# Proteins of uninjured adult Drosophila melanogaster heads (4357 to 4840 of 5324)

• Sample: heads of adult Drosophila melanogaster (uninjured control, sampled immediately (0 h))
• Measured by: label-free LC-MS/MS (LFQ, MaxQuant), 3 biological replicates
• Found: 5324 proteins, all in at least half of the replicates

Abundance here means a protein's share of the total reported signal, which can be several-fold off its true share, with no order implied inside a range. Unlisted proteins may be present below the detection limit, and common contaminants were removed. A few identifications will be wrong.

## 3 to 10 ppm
• ABCG1 – SD03967p
• Ack – Activated Cdc42 kinase Ack
• Acp76A – Accessory gland protein Acp76A
• Alg1 – ALG1, chitobiosyldiphosphodolichol beta-mannosyltransferase
• alpha-catenin-related – Alpha-catenin related, isoform A
• anon-WO0172774.52 – RH33377p
• Ar7 – AT08919p
• ari-1 – E3 ubiquitin-protein ligase ariadne-1
• ATPsyn-beta-RA – ATP synthase subunit beta
• beat-IV – Beat-IV, isoform A
• Best2 – Bestrophin 2
• BI-1 – Bax inhibitor 1
• bond – Elongation of very long chain fatty acids protein
• ca – Claret, isoform A
• cac – Voltage-dependent calcium channel type A subunit alpha-1
• cbc – Protein CLP1 homolog
• Cbl – Cbl long isoform
• CCY – Coiled-coil Y protein
• cdm – Cadmus, isoform A
• CG10139 – Uncharacterized protein, isoform B
• CG10151-RD – Uncharacterized protein, isoform A
• CG10407-RA – Juvenile hormone binding protein 5, isoform A
• CG10543 – Uncharacterized protein, isoform F
• CG10555 – LD20133p
• CG10749-RA – Malate dehydrogenase
• CG11781 – ER membrane protein complex subunit 6
• CG11955 – Aminopeptidase
• CG14100 – rRNA methyltransferase 3, mitochondrial
• CG14495 – IP19117p
• CG14982 – Uncharacterized protein, isoform B
• CG15778-RA – Uncharacterized protein, isoform B
• CG1632 – RH61118p
• CG17560-RA – Fatty acyl-CoA reductase
• CG17996 – COX assembly mitochondrial protein
• CG18136-RA – MIP11718p
• CG1827 – Putative N(4)-(beta-N-acetylglucosaminyl)-L-asparaginase CG1827
• CG18302-RA – Lipase
• CG18659-RA – Uncharacterized protein, isoform D
• CG18661 – UPF0585 protein CG18661
• CG2926-RA – CG2926, isoform A
• CG31688-RC – MIP23949p
• CG31883-RA – Uncharacterized protein
• CG32090-RA – V-type proton ATPase proteolipid subunit
• CG32506-RB – RE30781p
• CG32590 – BLOC-1-related complex subunit 8 homolog
• CG32955-ORFB – Uncharacterized protein, isoform E
• CG3376-RA – Sphingomyelin phosphodiesterase
• CG3434 – Queuine tRNA-ribosyltransferase accessory subunit 2
• CG3704 – CG3704-PA
• CG40178-RB – LD16684p
• CG42260 – Uncharacterized protein, isoform B
• CG43729 – Stac-like, isoform I
• CG4434 – Glutamate dehydrogenase
• CG4468-RA – Exit protein of rhodopsin and TRP B, isoform A
• CG4678-RD – CG4678, isoform K
• CG4686-RA – CG4686, isoform A
• CG4884-RA – CG4884, isoform A
• CG5180 – CG5180, isoform B
• CG5521 – Probable Rho GTPase-activating protein CG5521
• CG6073 – Protein HGH1 homolog
• CG6094 – Large ribosomal subunit protein mL62
• CG6479-RB – CG6479, isoform C
• CG6740 – Uncharacterized protein, isoform M
• CG7879-RB – CG7879, isoform A
• CG8026-RB – CG8026, isoform D
• CG8054 – GH23453p
• CG8154 – Uncharacterized protein, isoform L
• CG8379-RB – CG8379, isoform B
• CG8641-RA – CG8641, isoform A
• CG8654-RA – CG8654, isoform A
• CG9915 – CG9915, isoform B
• Chi – CHIP
• chico – Uncharacterized protein chico
• CHMP2B – Charged multivesicular body protein 2b
• ClC-a – Chloride channel protein 2
• cni – Protein cornichon
• cnk – Connector enhancer of KSR protein CNK
• Cog1 – Conserved oligomeric Golgi complex subunit 1
• Cpr47Eg – Cuticular protein 47Eg
• crok – UPAR/Ly6 domain-containing protein crok
• CT11439 – CG3408, isoform A
• CT18912 – CG6024, isoform C
• CT34370 – LD29159p
• CT7856 – RE68558p
• Ctr1A – Copper transporter 1A, isoform C
• Cyp28c1 – Probable cytochrome P450 28c1
• Cyp4e3 – Cytochrome P450 4e3
• Cyp6t1 – Probable cytochrome P450 6t1
• Cyp9b1 – Cytochrome P450 9b1
• dcma – Decima, isoform C
• Dd – CTD nuclear envelope phosphatase 1 homolog
• Ddrgk1 – DDRGK domain-containing protein 1
• Dgat2 – Acyltransferase
• Dgk – Diacylglycerol kinase 1
• dgt1 – Dim gamma-tubulin 1, isoform A
• dia – Protein diaphanous
• Dmel\CG10089 – Dual specificity protein phosphatase 15
• Dmel\CG10375 – LD07883p
• Dmel\CG10600 – Uncharacterized protein, isoform C
• Dmel\CG11586 – LD44732p
• Dmel\CG11655 – RH04535p
• Dmel\CG12723 – Uncharacterized protein
• Dmel\CG12848 – IP05433p
• Dmel\CG12995 – Uncharacterized protein
• Dmel\CG13124 – GH06222p
• Dmel\CG13285 – Uncharacterized protein, isoform A
• Dmel\CG14153 – RE35371p
• Dmel\CG14312 – GEO12060p1
• Dmel\CG14764 – LD39211p
• Dmel\CG14903 – peptidyl-tRNA hydrolase
• Dmel\CG15431 – Uncharacterized protein, isoform A
• Dmel\CG15602 – IP09819p
• Dmel\CG15814 – FI05221p
• Dmel\CG15877 – IP09724p
• Dmel\CG16965 – MIP16835p1
• Dmel\CG17292 – GH01208p
• Dmel\CG17712 – BcDNA.GH03377
• Dmel\CG18004 – AT13868p
• Dmel\CG30120 – IP12064p
• Dmel\CG31689 – Uncharacterized protein, isoform H
• Dmel\CG34215 – GEO11311p1
• Dmel\CG43346 – LD39232p2
• Dmel\CG43707 – Uncharacterized protein, isoform G
• Dmel\CG4594 – CG4594, isoform A
• Dmel\CG4645 – Protein YIPF
• Dmel\CG5087 – CG5087, isoform B
• Dmel\CG5439 – LD35592p
• Dmel\CG6005 – CG6005, isoform A
• Dmel\CG7453 – Uncharacterized protein
• Dmel\CG7518 – CG7518, isoform G
• Dmel\CG7536 – CG7536, isoform A
• Dmel\CG8353 – Cytidine deaminase
• Dmel\CG9067 – Trafficking protein particle complex subunit 2-like protein
• Dmel\CG9171 – CG9171, isoform C
• Dromel_CG7071_FBtr0084211_mORF – CG7071, isoform A
• DSCR3 – CG4074, isoform A
• dSLC5A3 – LD47995p
• dUTPase – Deoxyuridine triphosphatase, isoform B
• eag – Potassium voltage-gated channel protein eag
• Edc3 – Enhancer of mRNA-decapping protein 3
• EG:131F2.3 – EG:131F2.3 protein
• EG:BACR42I17.8 – EG:BACR42I17.8 protein
• EG:BACR42I17.9 – Uncharacterized protein
• Etl1 – SWI/SNF-related matrix-associated actin-dependent regulator of chromatin subfamily A containing DEAD/H box 1 homolog
• Fbp2 – FBP2
• Fip1 – Factor interacting with poly(A) polymerase 1
• fs(1)N – Solute carrier family 12 member 8
• fus – RNA-binding protein fusilli
• galla-1 – MIP18 family protein galla-1
• GatB – Glutamyl-tRNA(Gln) amidotransferase subunit B, mitochondrial
• Gbp3 – GEO08278p1
• GLaz – Glial Lazarillo
• GNBP2 – Gram-negative bacteria-binding protein 2
• gprs – Serine-enriched protein
• Grip163 – Grip163
• Gyc76C – Receptor-type guanylate cyclase Gyc76C
• GYCb100B – CG3618, isoform A
• Hayan – Serine protease Hayan
• HDC19985 – HDC19985
• His1:CG33801 – Histone H1
• HPS1 – GH27401p
• Hsl – Hormone-sensitive lipase ortholog, isoform A
• ima – LD36653p
• Impbeta11 – Importin beta11
• inr – Insulin-like receptor
• kar-RA – Karmoisin, isoform B
• Klp64D – Kinesin-like protein
• Klp68D – Kinesin-like protein Klp68D
• l(2)k14505 – Lethal (2) k14505, isoform A
• Liprin-beta – AT31531p
• LpR2 – Lipophorin receptor 2, isoform A
• LUBEL – E3 ubiquitin-protein ligase lubel
• M6 – LD13050p
• Med – Mothers against decapentaplegic homolog
• MED18 – Mediator of RNA polymerase II transcription subunit 18
• MED23 – Mediator of RNA polymerase II transcription subunit 23
• MED25 – Mediator of RNA polymerase II transcription subunit 25
• MED8 – Mediator of RNA polymerase II transcription subunit 8
• MESR3 – Misexpression suppressor of ras 3, isoform D
• miple2 – FI07208p
• mmy – Mummy, isoform B
• mnd – LD25378p
• mof – Histone acetyltransferase MOF
• mRpL22 – Large ribosomal subunit protein uL22m
• mRpL23 – Large ribosomal subunit protein uL23m
• mRpL36 – Ribosomal protein
• mRpL48 – Mitochondrial ribosomal protein L48, isoform A
• mRpS10 – Small ribosomal subunit protein uS10m
• mRpS14 – IP02459p
• Mul1 – Mitochondrial E3 ubiquitin protein ligase 1
• Mybbp1A – Myb-binding protein 1A
• MYPT-75D – MYPT-75D, isoform B
• nAChRalpha7 – Nicotinic acetylcholine receptor subunit Dalpha7
• NaPi-III – Phosphate transporter
• NC2beta – Protein Dr1
• ND-MNLL – NADH dehydrogenase [ubiquinone] 1 beta subcomplex subunit 1
• Nepl4 – Neprilysin-like 4
• Nmnat – Nicotinamide-nucleotide adenylyltransferase
• Nnp-1 – Ribosomal RNA processing protein 1 homolog
• Nplp1 – Neuropeptide-like 1
• Ns1 – Guanine nucleotide-binding protein-like 3 homolog
• obe – Obelus
• olf413 – MOXD1 homolog 2
• ORF1 – Uncharacterized protein
• otk – Tyrosine-protein kinase-like otk
• out – BcDNA.LD28120
• Pc – Polycomb group protein Pc
• PCID2 – PCI domain-containing protein 2 homolog
• Pgant9 – Putative polypeptide N-acetylgalactosaminyltransferase 9
• PH4alphaEFB – Prolyl 4-hydroxylase alpha-related protein PH4[alpha]EFB
• Phf5a – PHD finger-like domain-containing protein 5A
• PhLP3 – Phosducin-like protein 3
• pit – Probable ATP-dependent RNA helicase pitchoune
• Polr1B – DNA-directed RNA polymerase I subunit RPA2
• polyprotein – Blastopia polyprotein
• put – Serine/threonine-protein kinase receptor
• Pxn – Peroxidasin
• Q9VXA9 – RE04047p
• Rab26 – Ras-related protein Rab-26
• Rab3GAP1 – Rab3 GTPase-activating protein catalytic subunit
• Rabex-5 – Rabaptin-5-associated exchange factor for Rab5
• REPTOR – Protein CREBRF homolog
• RfC38 – Replication factor C 38kD subunit, isoform A
• Rgk1 – Rad, Gem/Kir family member 1, isoform B
• Rh5 – Opsin Rh5
• Rim2 – Mitochondrial carrier protein Rim2
• Rint1 – RINT1-like protein
• RpI1 – DNA-directed RNA polymerase I subunit RPA1
• Rrp4 – Rrp4, isoform A
• S-Lap5 – Cytosol aminopeptidase
• Sap30 – Histone deacetylase complex subunit SAP30 homolog
• Sardh – Sarcosine dehydrogenase
• Sem1 – Probable 26S proteasome complex subunit sem1
• Sema2a – Semaphorin-2A
• Sema5c – Semaphorin 5c
• Sesn – Sestrin homolog
• shakB – Innexin shaking-B
• sip3 – E3 ubiquitin-protein ligase HRD1
• Slimp – Serine--tRNA synthetase-like protein Slimp
• Slu7 – Pre-mRNA-splicing factor Slu7
• Smyd5 – Protein-lysine N-trimethyltransferase SMYD5
• snf – U1 small nuclear ribonucleoprotein A
• snRNP-U1-C – U1 small nuclear ribonucleoprotein C
• Socs44A – LP02169p
• sol – Calpain-D
• Spf30 – Survival of motor neuron-related-splicing factor 30
• Spf45 – Spf45, isoform C
• spin – Protein spinster
• Spn31A – MIP05602p
• Spt-I – Serine palmitoyltransferase 1
• spz – Protein spaetzle
• Srx – Sulfiredoxin
• stau – Maternal effect protein staufen
• stops – GH07253p
• Su(fu) – Suppressor of fused homolog
• Su(z)2 – Protein suppressor 2 of zeste
• Syx4 – Syntaxin-4
• Tdp1 – Tyrosyl-DNA phosphodiesterase 1
• Timm29 – RE03721p
• Timmdc1 – Complex I assembly factor TIMMDC1, mitochondrial
• tkv – Receptor protein serine/threonine kinase
• tn – Thin, isoform E
• Tpc1 – Mitochondrial thiamine pyrophosphate carrier
• Triap2 – AT19138p
• Trs33 – Trafficking protein particle complex subunit 6B
• ukar – FI01405p
• upSET – UpSET, isoform A
• Usp12-46 – Ubiquitin carboxyl-terminal hydrolase 12/46 homolog
• wbl – Protein windbeutel
• Wdr33 – CG1109, isoform A
• Wwox – WW domain-containing oxidoreductase
• yin – Peptide transporter family 1
• Zdhhc8 – Palmitoyltransferase ZDHHC8
• Zip99C – Zinc transporter ZIP13 homolog
• ZnT63C – Zinc transporter 63C, isoform F
• Zw10 – Centromere/kinetochore protein zw10
• Zyx – LD06023 isoform

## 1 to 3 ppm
• Acp53Ea – Accessory gland protein Acp53Ea
• Adck1 – AarF domain-containing kinase 1
• Ag5r – Antigen 5-related, isoform A
• Alr – Sulfhydryl oxidase
• AMPdeam-RJ – AMP deaminase
• anon-85Da – Doctor no, isoform H
• anon-Liu – GM10285p
• AP-1sigma-RA – AP complex subunit sigma
• Aps – Aps, isoform A
• Arfrp1 – ADP-ribosylation factor related protein 1
• Arp8 – Actin-related protein 8
• Art7 – Protein arginine N-methyltransferase 7
• Atg12 – Autophagy protein 12-like
• Atg18b – Autophagy-related 18b, isoform A
• AttC – Attacin-C
• BcDNA:GM12126 – 60S ribosome subunit biogenesis protein NIP7 homolog
• BcDNA:LD29166 – Matrix-remodeling-associated protein 7 helical domain-containing protein
• BcDNA:RH51312 – RH51312p
• Bet5 – Blocked early in transport 5
• beta4GalT7 – Beta-1,4-galactosyltransferase 7
• bip2 – BIP2 protein
• Blos1 – Biogenesis of lysosome-related organelles complex 1 subunit 1
• bru-3 – Bruno 3, isoform D
• bves – Bves, isoform D
• CG10178 – UDP-glucuronosyltransferase
• CG10874-RB – Uncharacterized protein, isoform B
• CG11138-RC – Protein interacting with Ttk69 and Sin3A, isoform E
• CG11572 – Uncharacterized protein, isoform B
• CG11777 – Peptidyl-prolyl cis-trans isomerase
• CG11839-RA – ZNF380 coiled-coil domain-containing protein
• CG12106 – GH03263p
• CG13581-RA – CG13581 testes protein
• CG13926 – Protein OPI10 homolog
• CG14351-RA – RT10042p
• CG14767-RB – Lysosomal-associated transmembrane protein
• CG14882 – Methionine synthase reductase
• CG14985-RB – MIP19557p
• CG17041 – GEO08269p1
• CG17515 – Ras-related protein Rab-21
• CG1961 – apyrase
• CG2543 – Folylpolyglutamate synthase
• CG3009 – CG3009, isoform D
• CG31303 – GDT1 family protein
• CG31915 – Glycosyltransferase 25 family member
• CG32576 – RE29988p
• CG33108 – Actin maturation protease
• CG3394 – CG3394, isoform A
• CG34034-RA – Uncharacterized protein
• CG3426 – LD18295p
• CG4346 – Phospholipase A2
• CG4853-RA – CG4853, isoform A
• CG4950-RB – RT10350p
• CG4973 – CG4973-PA
• CG5181 – SOSS complex subunit B homolog
• CG5276 – CG5276 protein
• CG5634 – LD07466p
• CG5928-RA – CG5928, isoform A
• CG6179 – Nitric oxide synthase-interacting protein homolog
• CG7222 – CG7222, isoform A
• CG8202 – VPS35 endosomal protein sorting factor-like
• CG8249 – CG8249, isoform A
• CG8665-RA – 10-formyltetrahydrofolate dehydrogenase
• CG9130-RA – CG9130, isoform A
• CG9396-RA – Mitochondrial pyruvate carrier
• CG9706 – SD08430p
• Cln7 – CG8596, isoform A
• clt – Cricklet
• Cmtr1 – Cap-specific mRNA (nucleoside-2'-O-)-methyltransferase 1
• cmtr2 – Cap-specific mRNA (nucleoside-2'-O-)-methyltransferase 2
• Cog8 – Conserved oligomeric Golgi complex subunit 8
• CRIF – CR6-interacting factor
• Csl4 – Csl4
• CSN8 – COP9 signalosome complex subunit 8
• CT23219 – Ig-like domain-containing protein
• Cyp6a13 – Probable cytochrome P450 6a13
• Cyp6a22 – Cytochrome P450 6a22
• Den1 – Deneddylase 1, isoform A
• Der-1 – Derlin-1
• Dm GMCdelta1 – FI04917p
• DMAP1 – DNA methyltransferase 1-associated protein 1
• Dmel\CG10376 – SD03870p
• Dmel\CG11069 – LD11139p
• Dmel\CG11158 – RH22417p
• Dmel\CG11345 – Uncharacterized protein
• Dmel\CG11380 – RE11315p
• Dmel\CG11737 – RE12402p
• Dmel\CG11807 – SD03973p
• Dmel\CG12746 – RE23632p
• Dmel\CG12811 – IP06524p
• Dmel\CG13623 – Iron-sulfur cluster assembly 2 homolog, mitochondrial
• Dmel\CG13670 – IP09562p
• Dmel\CG14615 – RE68036p
• Dmel\CG14823 – lysozyme
• Dmel\CG15347 – RH03540p
• Dmel\CG15908 – Synaptic plasticity regulator PANTS
• Dmel\CG16700 – FI17861p1
• Dmel\CG2124 – CG2124
• Dmel\CG3071 – U3 small nucleolar RNA-associated protein 15 homolog
• Dmel\CG32109 – RE60105p
• Dmel\CG3812 – 1-acyl-sn-glycerol-3-phosphate acyltransferase
• Dmel\CG43091 – HDC15077
• Dmel\CG4332 – Lipid scramblase CLPTM1L
• Dmel\CG43781 – Wurmchen 2, isoform A
• Dmel\CG4706 – Aconitate hydratase, mitochondrial
• Dmel\CG5114 – CG5114, isoform A
• Dmel\CG5805 – CG5805, isoform A
• Dmel\CG5886 – GH01188p
• Dmel\CG6282 – CG6282, isoform D
• Dmel\CG7168 – LD28404p
• Dmel\CG7768 – Peptidyl-prolyl cis-trans isomerase
• Dmel\CG8300 – LP10445p
• Dmel\CG8336 – CG8336, isoform A
• Dmel\CG9312 – GH09754p
• Dmel\CG9451 – CG9451, isoform A
• Dmel\CG9628 – CG9628, isoform B
• Dmel\CG9986 – LD27564p
• dom – Helicase domino
• dpr21 – Defective proboscis extension response 21
• EG:118B3.2 – Split discs, isoform G
• EG:BACR37P7.8 – EG:BACR37P7.8 protein
• Elmod – LD01482p
• Elovl7 – Very long chain fatty acid elongase 7
• Ent2 – Equilibrative nucleoside transporter 2, isoform A
• Erv1 – Sulfhydryl oxidase
• Est-Q – Carboxylic ester hydrolase
• fand – Pre-mRNA-splicing factor syf1 homolog
• galla-2 – MIP18 family protein galla-2
• Gcn5 – histone acetyltransferase
• Gle1 – mRNA export factor Gle1
• GluRIA – Glutamate receptor 1
• GstE7 – Glutathione S transferase E7
• GstO1 – Glutathione S transferase O1
• Hat1 – Histone acetyltransferase type B catalytic subunit
• HERC2 – Probable E3 ubiquitin-protein ligase HERC2
• Hsp22 – Heat shock protein 22
• HSPC300 – FI14118p
• i207 – FI20216p1
• ICA69 – GH23156p
• Irk3 – Inwardly rectifying potassium channel 3, isoform C
• ISY1 – CG9667, isoform A
• Jhedup – Carboxylic ester hydrolase
• kek6 – Kek6, isoform A
• l(2)not2/Alg3 – Dolichyl-P-Man:Man5GlcNAc2-PP-dolichol alpha-1,3-mannosyltransferase l(2)not2
• ldbr – Lariat debranching enzyme
• lin-52 – Lin-52, isoform A
• Lipt2 – Putative lipoyltransferase 2, mitochondrial
• LManV – Alpha-mannosidase
• LManVI – Alpha-mannosidase
• lt – Vacuolar protein sorting-associated protein 41 homolog
• Mau2 – MAU2 chromatid cohesion factor homolog
• Mctp – Multiple C2 and transmembrane domain-containing protein
• meigo – Solute carrier family 35 member B1 homolog
• MFS17 – Major facilitator superfamily transporter 17, isoform F
• Mgrn1 – RING-type E3 ubiquitin transferase
• Mocs2B – Molybdopterin synthase catalytic subunit
• Mpv17 – Mitochondrial inner membrane protein Mpv17
• mRpL20 – Large ribosomal subunit protein bL20m
• mRpS21 – Mitochondrial ribosomal protein S21, isoform A
• nad4l – NADH-ubiquinone oxidoreductase chain 4L
• Nans – N-acetylneuraminate-9-phosphate synthase
• Nct – Nicastrin
• ND-MWFE – NADH dehydrogenase [ubiquinone] 1 alpha subcomplex subunit 1
• Nemp – Nuclear envelope integral membrane protein
• Nep4 – Neprilysin-4
• nicra3 – Nicotinic acetylcholine receptor
• Nkap – NF-kappa-B-activating protein
• ocn – Sex-regulated protein janus-B
• Osi9 – FI01546p
• Parg – Poly(ADP-ribose) glycohydrolase
• Pebp1 – LP12095p
• peo – Protein pendolino
• Pex6 – Peroxisomal ATPase PEX6
• Pgant1 – Polypeptide N-acetylgalactosaminyltransferase 1
• Pi3K21B – Pi3K21B, isoform B
• pigeon – Protein pigeon
• Polr1E – LD14127p
• Polr2D – DNA-directed RNA polymerase II subunit Rpb4
• Proc – Proctolin, isoform B
• Psk – CG1227, isoform A
• Psn – Presenilin homolog
• Reph – Regulator of eph expression, isoform A
• RNaseZ – Ribonuclease Z, mitochondrial
• RPA3 – GEO08380p1
• rtv – UPAR/Ly6 domain-containing protein rtv
• Shawn – Solute carrier family 25 protein Shawn
• Sirup – Succinate dehydrogenase assembly factor 4, mitochondrial
• sle/CG12592 – Protein slender lobes
• Spn43Ad – RE27547p
• spoon – GM14014p
• spt4 – Transcription elongation factor SPT4
• Sry-delta – Serendipity locus protein delta
• Syx18 – Syntaxin-18
• Taf7 – Transcription initiation factor TFIID subunit 7
• Taf9 – Transcription initiation factor TFIID subunit 9
• TfIIA-L – Transcription initiation factor IIA subunit 1
• Tim9a – Mitochondrial import inner membrane translocase subunit Tim9
• TMS1
• TotX – Protein Turandot X
• Trmt112 – Multifunctional methyltransferase subunit TRM112-like protein
• Trpml – SD02261p
• ttk – Protein tramtrack, beta isoform
• Use1 – Vesicle transport protein USE1
• Usp16-45 – Ubiquitin carboxyl-terminal hydrolase 16/45
• velo – LD13895p
• vir – Protein virilizer
• Vps39 – Vacuolar protein sorting-associated protein 39 homolog
• XRCC1 – FI04011p